## Homo sapiens POLR1G DNA-directed RNA polymerase I subunit RPA34 [O15446] (entries 1 to 217 of 652)

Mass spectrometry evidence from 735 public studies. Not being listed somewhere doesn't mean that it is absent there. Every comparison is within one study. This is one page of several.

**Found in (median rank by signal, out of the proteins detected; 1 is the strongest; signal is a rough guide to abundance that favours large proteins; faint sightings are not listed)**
- SUIT-2.028 cells	#330 of 1700 (1 study)
- NCM460 cells	#290 of 1300 (1 study)
- NBL-S cells	#520 of 3900 (1 study)
- NLF cells	#520 of 3600 (1 study)
- Flp-In T-REx 293 cells	#940 of 8300 (1 study)
- Patu-T cells	#590 of 2800 (1 study)
- JJN-3 cells	#1100 of 8400 (1 study)
- NCI-H929 cells	#1100 of 8500 (1 study)
- myotubes	#860 of 4800 (1 study)
- KYSE-270 cells	#1100 of 8300 (1 study)
- cultured breast cell line	#1100 of 6900 (1 study)
- prostate tumor orthograft (Homo sapiens with Mus musculus)	#700 of 3000 (1 study)
- RD cells (Homo sapiens with Enterovirus A71)	#720 of 2600 (1 study)
- PEO1 cells	#1200 of 6300 (1 study)
- imBMEP-A cells	#900 of 3500 (1 study)
- mammary xenograft tumor (Homo sapiens with Mus musculus)	#1400 of 8100 (1 study)
- SK-OV-3 cells	#650 of 1700 (3 studies, 360 to 1700)
- HUVEC-CS cells	#1300 of 5900 (1 study)
- KBM-7 cells	#1400 of 7500 (1 study)
- HD-MB03 cells	#1100 of 4300 (2 studies, 900 to 1400)
- Merkel cell carcinoma xenograft tumor (Homo sapiens with Mus musculus)	#1800 of 11000 (1 study)
- MCF7-TR cells	#640 of 1300 (1 study)
- MD55A3 cells	#1600 of 7700 (1 study)
- LS180 cells	#1900 of 11000 (1 study)
- H1688 cells	#860 of 2200 (1 study)
- mammary epithelial and breast cancer cell lines	#1200 of 4300 (1 study)
- embryonic stem cells	#1600 of 7100 (6 studies, 970 to 2700)
- BeWo b30 cells	#1200 of 4000 (1 study)
- MEG-01 cells	#1700 of 7300 (2 studies, 1400 to 1900)
- KMS-34 cells	#1300 of 4700 (1 study)
- KM12 cells	#1500 of 5500 (2 studies, 1000 to 1900)
- 1321N1 cells	#2100 of 11000 (1 study)
- EGI-1 cells	#1500 of 5800 (1 study)
- lymphoma cell lines	#1900 of 9100 (1 study)
- HCT-15 cells	#1500 of 5900 (2 studies, 1400 to 1700)
- IMR-90 cells	#1700 of 7500 (1 study)
- cancer cell lines	#1700 of 6900 (2 studies, 680 to 2700)
- naive pluripotent stem cells	#1300 of 4300 (1 study)
- gastric cancer cell lines	#1800 of 7500 (1 study)
- A549 cells (Homo sapiens with Simian adenovirus Y25 with Severe acute respiratory syndrome coronavirus 2)	#1600 of 6400 (1 study)
- HFFF-TERT fibroblasts (Homo sapiens with Human betaherpesvirus 5)	#1700 of 7000 (2 studies, 1600 to 1900)
- MEL202 R625G-DEG cells	#1900 of 7900 (1 study)
- ERα-CALUX cells	#1400 of 4700 (1 study)
- BLM cells	#1900 of 7700 (1 study)
- A2780 cells	#1800 of 7300 (3 studies, 1700 to 3100)
- HCCLM3 cells	#1600 of 5800 (1 study)
- hESC-derived organoids	#1800 of 7200 (1 study)
- prostate cancer cells	#2000 of 8400 (2 studies, 1700 to 2200)
- 1BR3-hTERT cells	#1800 of 7400 (1 study)
- Panc-1 cells	#1700 of 6600 (5 studies, 1500 to 2500)
- pluripotent stem cells	#1600 of 5600 (1 study)
- SNU-C5 cells (Homo sapiens with Escherichia coli)	#2100 of 9100 (1 study)
- LP-1 cells	#2000 of 8100 (1 study)
- pancreatic cancer cell lines	#1300 of 3500 (1 study)
- EBC-1 cells	#1900 of 7100 (1 study)
- SNU-C5 cells	#2000 of 8000 (1 study)
- SK-MEL-2 cells	#1800 of 6600 (1 study)
- SW480 cells	#1900 of 6900 (7 studies, 1500 to 3200)
- trophectoderm-like cells	#2100 of 8600 (1 study)
- SUM159PT cells	#1700 of 5600 (6 studies, 600 to 2600)
- HPAC cells	#1800 of 6100 (1 study)
- Hep3B2.1-7 cells	#1900 of 6600 (1 study)
- HaCaT cells	#2100 of 8400 (3 studies, 1800 to 2200)
- RPMI-8226 cells	#1800 of 6200 (2 studies, 1700 to 1900)
- iPS cells	#2000 of 7100 (2 studies, 1800 to 2100)
- NCI-H1568 cells	#2000 of 7200 (1 study)
- SK-BR-3 cells	#1800 of 5600 (3 studies, 880 to 2500)
- CHLA-266 cells	#1200 of 2700 (1 study)
- H1299 cells	#1800 of 5900 (2 studies, 1100 to 2500)
- HCT116 cells	#1700 of 5400 (31 studies, middle half 1400 to 2100)
- A549 cells (Homo sapiens with Human adenovirus C serotype 5)	#1800 of 5600 (1 study)
- JHOC-5 cells	#2000 of 6900 (2 studies, 1600 to 2300)
- CD34+ hematopoietic stem/progenitor cells	#2000 of 7000 (1 study)
- SU.86.86 cells	#2100 of 7900 (1 study)
- PC-3 cells	#2000 of 7200 (6 studies, 1100 to 3700)
- SEM cells	#2200 of 8100 (1 study)
- PLB-985 cells	#1800 of 5900 (1 study)
- A549-ACE2 cells (Homo sapiens with Severe acute respiratory syndrome-related coronavirus)	#1800 of 5700 (1 study)
- SW1990 cells	#2000 of 7000 (1 study)
- NT2 cells	#1900 of 6100 (2 studies, 640 to 3100)
- Panc 10.05 cells	#1800 of 5500 (1 study)
- HT-29 cells	#2100 of 7100 (6 studies, 940 to 4500)
- HaCaT cells (Homo sapiens with Human alphaherpesvirus 1)	#1900 of 5800 (1 study)
- D283 Med cells	#2400 of 9600 (1 study)
- HL-60 cells	#1800 of 5400 (5 studies, 1100 to 3200)
- HAP1 cells	#2100 of 7100 (10 studies, middle half 1700 to 2400)
- LPS141 cells	#2000 of 6600 (1 study)
- synovial fibroblasts	#1200 of 2200 (1 study)
- NT2-D1 cells	#1700 of 4800 (1 study)
- HMy2.C1R cells	#2200 of 7700 (1 study)
- Huh7 cells	#2100 of 7400 (9 studies, middle half 1600 to 2500)
- iPSC-derived neurons	#2200 of 7500 (4 studies, 1800 to 4700)
- Hs 578T cells	#1900 of 5800 (1 study)
- dermal microvascular endothelial cells	#2100 of 6700 (2 studies, 1300 to 2900)
- endometrium	#1600 of 4000 (1 study)
- MIA PaCa-2 cells	#2000 of 6100 (9 studies, middle half 1800 to 2200)
- U937 cells	#1900 of 5400 (6 studies, 1400 to 3000)
- bladder cancer cell lines	#1800 of 4900 (1 study)
- HEK293 cells	#2000 of 6400 (41 studies, middle half 1800 to 2700)
- 451Lu cells	#1600 of 4000 (1 study)
- TEX cells	#2100 of 6800 (1 study)
- NCI-H292 cells	#2000 of 6000 (1 study)
- ABC-1 cells	#1500 of 3300 (1 study)
- SK-N-BE(2)-C cells	#1800 of 4700 (1 study)
- K562 cells	#2000 of 5900 (21 studies, middle half 1600 to 2400)
- pancreatic cancer cells	#2000 of 6300 (3 studies, 2000 to 3700)
- H460 cells	#1800 of 4800 (2 studies, 1300 to 2300)
- germinal vesicle oocytes	#2000 of 6000 (1 study)
- colorectal cancer organoids	#2100 of 6200 (1 study)
- urothelial cells	#2300 of 7500 (1 study)
- SNU-423 cells	#2100 of 6600 (1 study)
- neuroblastoma cells	#1000 of 1600 (1 study)
- colon cancer cells	#2100 of 6100 (1 study)
- Huh7 cells (Homo sapiens with MERS coronavirus)	#2200 of 6900 (1 study)
- MFM223 and MDA-MB-231 cells	#2200 of 6900 (1 study)
- OPM-2 cells	#2400 of 8100 (1 study)
- MDA-MB-435 cells	#1200 of 2000 (1 study)
- peripheral blood AML blasts	#2000 of 5500 (1 study)
- OE33 cells	#2000 of 5500 (1 study)
- NCI-H23 cells	#2000 of 5400 (2 studies, 1500 to 2400)
- KM12SM cells	#2200 of 6700 (1 study)
- U2OS cells	#2200 of 6400 (15 studies, middle half 1800 to 2600)
- SK-MEL-28 cells	#2300 of 7000 (2 studies, 1700 to 2800)
- AMO-1 cells	#1700 of 3900 (2 studies, 1600 to 1800)
- OMM2.3 cells	#1600 of 3300 (1 study)
- CuFi-5 cells	#1600 of 3700 (1 study)
- LM2 cells	#2300 of 7100 (1 study)
- CD4+ T cells	#2400 of 7700 (2 studies, 1600 to 3200)
- urothelial cells (Homo sapiens with BK polyomavirus)	#2400 of 7500 (1 study)
- OV231 cells	#2300 of 7200 (1 study)
- HGEK-16 gingival keratinocytes	#1500 of 3100 (1 study)
- HLE-B3 cells	#1900 of 4600 (1 study)
- 22Rv1 cells	#2000 of 5100 (7 studies, 450 to 3100)
- LM3 cells	#2000 of 5300 (1 study)
- QBI-293 cells	#2300 of 7000 (1 study)
- SF188 cells	#1500 of 2800 (1 study)
- HGEK-16 gingival keratinocytes (Homo sapiens with Aggregatibacter aphrophilus)	#1600 of 3300 (1 study)
- peripheral blood leukemia cells	#2100 of 5600 (3 studies, 1900 to 2800)
- brain endothelial cells	#2600 of 8500 (1 study)
- jejunal enteroids	#2300 of 6700 (1 study)
- A549 cells	#2200 of 6200 (24 studies, middle half 1600 to 2800)
- hematopoietic stem cells	#1700 of 3500 (1 study)
- induced pluripotent stem cells	#2500 of 7500 (16 studies, middle half 1900 to 2900)
- Flp-In 293 cells	#2500 of 7700 (1 study)
- T-REx-293 cells	#2400 of 7100 (2 studies, 2200 to 2600)
- SK-MEL-147 cells	#2600 of 8000 (1 study)
- RS4;11 cells	#2200 of 5800 (1 study)
- HGEK-16 gingival keratinocytes (Homo sapiens with Aggregatibacter aphrophilus with Aggregatibacter actinomycetemcomitans)	#1700 of 3300 (1 study)
- RD cells	#2600 of 7700 (2 studies, 2500 to 2600)
- SW480 and SW620 cells	#1800 of 3700 (1 study)
- HEK293T cells	#2200 of 5800 (29 studies, middle half 1400 to 2600)
- MCF10A cells	#2400 of 6800 (6 studies, 1800 to 2600)
- NCI-H660 cells	#2800 of 9500 (1 study)
- 293T cells	#2600 of 7600 (1 study)
- MV4-11 cells	#2400 of 6300 (6 studies, 2100 to 2800)
- MDA-MB-468 cells	#2300 of 6200 (4 studies, 1800 to 3500)
- COR-L24 cells	#2800 of 8500 (1 study)
- AsPC-1 cells	#2200 of 5300 (2 studies, 2000 to 2400)
- OCI-AML2 cells	#2200 of 5200 (2 studies, 1900 to 2400)
- WPMY-1 cells	#1700 of 3100 (1 study)
- MDA-MB-231 cells	#2100 of 5100 (25 studies, middle half 1500 to 2600)
- 293T cells (Homo sapiens with Severe acute respiratory syndrome coronavirus 2)	#2600 of 7600 (1 study)
- mesenchymal stem cells	#2500 of 6900 (2 studies)
- HEK293A cells	#2000 of 4400 (1 study)
- A431 cells	#2700 of 7900 (3 studies, 1200 to 3400)
- melanoma cells	#2600 of 7400 (1 study)
- N/TERT-1 keratinocytes	#2500 of 6900 (1 study)
- K029A cells	#2500 of 6600 (1 study)
- Kasumi-1 cells	#2200 of 5200 (2 studies, 1400 to 3000)
- luminal progenitor cells	#2300 of 5800 (1 study)
- GAMG cells	#2600 of 7400 (1 study)
- A549-ACE2 cells (Homo sapiens with Severe acute respiratory syndrome coronavirus 2)	#2300 of 5700 (3 studies, 1700 to 2500)
- MOLM-13 cells	#2100 of 4800 (4 studies, 760 to 2900)
- MO3.13 cells	#1400 of 2000 (1 study)
- HEL cells	#2300 of 5500 (1 study)
- AML blasts	#2400 of 5800 (2 studies, 1500 to 3200)
- SKOV3-IP1 cells	#2500 of 6300 (1 study)
- EA.hy926 cells	#2800 of 7900 (2 studies, 2600 to 3000)
- A375 cells	#2400 of 5900 (12 studies, middle half 2200 to 2900)
- LS174T cells	#2200 of 4700 (2 studies, 2100 to 2200)
- SD-1 cells	#2400 of 5700 (1 study)
- IGROV1 cells	#2300 of 5200 (1 study)
- KG-1a cells	#2400 of 6000 (1 study)
- MM.1S cells	#2400 of 5900 (7 studies, 1100 to 3400)
- HEK293 Flp-In cells	#2900 of 8400 (1 study)
- H441 cells	#2800 of 7700 (2 studies, 2600 to 3000)
- RC-K8 cells	#2800 of 7800 (1 study)
- Calu-3 cells	#2800 of 7400 (2 studies, 2700 to 2800)
- peripheral blood leukocytes	#2000 of 4100 (1 study)
- SCC13 cells	#2100 of 4400 (1 study)
- MCF-7 cells	#2600 of 6400 (21 studies, middle half 1900 to 2800)
- ovarian clear cell carcinoma cells	#2500 of 6100 (1 study)
- SK-N-SH cells (Homo sapiens with Japanese encephalitis virus)	#1800 of 3200 (1 study)
- U1 cells (Homo sapiens with Human immunodeficiency virus 1)	#2600 of 6400 (1 study)
- KG-1 cells	#2500 of 6000 (1 study)
- MDA-MB-231-LM2 cells	#2400 of 5600 (1 study)
- HFFF-TERT fibroblasts (Homo sapiens with Vaccinia virus)	#2700 of 6900 (2 studies, 2200 to 3200)
- neural stem cells	#3000 of 8400 (2 studies, 2900 to 3000)
- blastocyst	#2500 of 5800 (1 study)
- LNCaP cells	#2600 of 6300 (5 studies, 1000 to 3600)
- RCC4 cells	#2600 of 6300 (1 study)
- HGEK-16 gingival keratinocytes (Homo sapiens with Aggregatibacter actinomycetemcomitans)	#1900 of 3300 (1 study)
- U-87 MG cells	#2900 of 7900 (2 studies, 2100 to 3700)
- fibroblasts (Homo sapiens with Murine respirovirus)	#2800 of 7300 (1 study)
- SK-N-BE(2) cells (Homo sapiens with Human alphaherpesvirus 3)	#2400 of 5600 (1 study)
- HepG2 cells	#2700 of 7000 (16 studies, middle half 2300 to 3200)
- UT-7 cells	#2500 of 5900 (1 study)
- SK-N-SH cells	#1900 of 3300 (1 study)
- TT cells	#2900 of 8100 (1 study)
- Jurkat cells	#2700 of 6700 (12 studies, middle half 2100 to 3300)
- renal proximal tubular epithelial cells (Homo sapiens with BK polyomavirus)	#2800 of 7500 (1 study)
- HFFF-TERT fibroblasts	#2700 of 6900 (2 studies, 2200 to 3200)
- MUTZ-3 cells	#2100 of 4200 (1 study)
- EOL-1 cells	#2500 of 5900 (1 study)
- HUVEC	#3000 of 8500 (3 studies, 2400 to 4100)
- Calu-3 cells (Homo sapiens with Severe acute respiratory syndrome coronavirus 2)	#2900 of 7400 (3 studies, 2700 to 3100)
- fibroblasts (Homo sapiens with Human betaherpesvirus 5)	#2700 of 6900 (1 study)